Intelectin-1a (Itln1), Mus musculus

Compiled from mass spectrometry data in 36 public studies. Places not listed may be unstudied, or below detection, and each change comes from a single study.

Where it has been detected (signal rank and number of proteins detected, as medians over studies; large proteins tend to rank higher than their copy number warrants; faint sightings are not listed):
Paneth cells (Mus musculus with Salmonella enterica): rank 7 of 4600 (1 study)
Paneth cells: rank 10 of 4600 (1 study)
intestinal crypt (Paneth cell-enriched): rank 5 of 1000 (1 study)
cecal contents (microbial community with Mus musculus): rank 31 of 1800 (1 study)
feces (microbial community with Mus musculus): rank 22 of 500 (4 studies, 2 to 47)
intestinal organoids: rank 80 of 4600 (3 studies, 23 to 83)
feces: rank 46 of 560 (2 studies, 25 to 66)
ileum: rank 160 of 3600 (2 studies, 120 to 200)
intestinal smooth muscle: rank 99 of 960 (1 study)
ileum (Mus musculus with Schistosoma mansoni): rank 150 of 1100 (1 study)
intestine: rank 580 of 7600 (3 studies, 340 to 4300)
small intestine epithelium: rank 440 of 4200 (2 studies, 140 to 750)
jejunum: rank 600 of 5400 (3 studies, 74 to 650)
intestinal dendritic cells: rank 240 of 580 (1 study)
intestinal villus: rank 320 of 1000 (1 study)
large intestine: rank 990 of 7300 (1 study)
cecum: rank 780 of 4200 (1 study)
intestinal crypts: rank 820 of 3800 (2 studies, 59 to 1600)
small intestine: rank 1300 of 6000 (2 studies, 410 to 2100)
colon: rank 1600 of 3300 (4 studies, 420 to 6100)
intestinal epithelial cells: rank 3300 of 7300 (1 study)
cecal microbiota (microbial community with Mus musculus): rank 4100 of 5900 (1 study)

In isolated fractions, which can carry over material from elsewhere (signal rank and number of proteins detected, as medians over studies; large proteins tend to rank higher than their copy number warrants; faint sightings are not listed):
feces, extracellular proteins (Mus musculus with microbial community): rank 49 of 370 (1 study)
intestinal organoids, mitochondria: rank 250 of 2700 (1 study)

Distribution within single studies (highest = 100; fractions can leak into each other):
intestinal crypt (Paneth cell-enriched) 100, intestinal smooth muscle 8, intestinal villus 2
large intestine 100, small intestine 58

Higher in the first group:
differentiated enterocyte-like state (Wnt inhibition with IWP-2) vs crypt-like state (Wnt stimulation with CHIR99021) [mini-gut organoids grown from mouse Lgr5+ intestinal stem cells in Matrigel]: 1.5x (n=3)

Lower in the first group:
DSS colitis day 10 vs healthy [decellularized extracellular matrix of colon from mice]: 11x (n=5)
wild-type Citrobacter rodentium infection vs uninfected [intestinal epithelial cells isolated from the colon of mice]: 3.5x (n=2)
4-OHT-induced Cdk8 deletion (Cdk8/19 knockout) vs ethanol vehicle [small intestinal organoids from VillinCreER T2 Cdk8 flox/flox Cdk19 knockout mice]: 3x (n=3)

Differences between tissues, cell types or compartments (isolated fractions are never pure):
crypt region (Paneth cell-enriched) vs villi [laser-capture microdissected regions of mouse small intestine]: 37x higher (n=3)
crypt region (Paneth cell-enriched) vs smooth muscle [laser-capture microdissected regions of mouse small intestine]: 12x higher (n=3)
villi vs crypts, both pair-fed [Mus musculus]: 32x lower (n=7)